## PFP-ALPHA, Pyrophosphate--fructose 6-phosphate 1-phosphotransferase subunit alpha, Oryza sativa

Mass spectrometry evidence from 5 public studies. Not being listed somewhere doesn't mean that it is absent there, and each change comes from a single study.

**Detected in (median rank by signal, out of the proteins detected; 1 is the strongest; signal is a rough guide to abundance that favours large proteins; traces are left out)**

seed [rank 190 of 6000 (1 study)]
shoot [rank 260 of 4300 (1 study)]
shoot (Oryza sativa with Rhizoctonia solani) [rank 280 of 4300 (1 study)]
seedling [rank 800 of 4200 (1 study)]
leaf [rank 1200 of 7500 (3 studies, 1100 to 1900)]

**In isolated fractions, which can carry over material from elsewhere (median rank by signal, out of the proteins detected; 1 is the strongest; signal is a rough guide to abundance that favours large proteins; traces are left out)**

shoot, extracellular vesicles [rank 660 of 3900 (1 study)]
shoot, extracellular vesicles (Oryza sativa with Rhizoctonia solani) [rank 780 of 3300 (1 study)]

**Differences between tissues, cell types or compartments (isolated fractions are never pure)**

seed vs leaf — Oryza sativa — 9.9× higher (n=3)